PF3D7_0521400 SUN domain-containing protein in Plasmodium falciparum [Q8I3P8]

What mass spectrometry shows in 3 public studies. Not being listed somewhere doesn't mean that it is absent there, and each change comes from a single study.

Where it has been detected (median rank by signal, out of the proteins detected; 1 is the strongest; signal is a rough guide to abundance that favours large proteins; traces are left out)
- asexual blood stage (Plasmodium falciparum with Homo sapiens): no. 1400 of 5900 (1 study)
- cultured cells: no. 1600 of 3500 (1 study)
- gametocytes: no. 2100 of 4300 (1 study)

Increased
- GD1 knockout vs wild type, day 3 — Plasmodium falciparum gametocytes in cultured human red blood cells — 2x (n=5)
- GD1 knockout vs wild type, day 5 — Plasmodium falciparum gametocytes in cultured human red blood cells — 2.6x (n=5)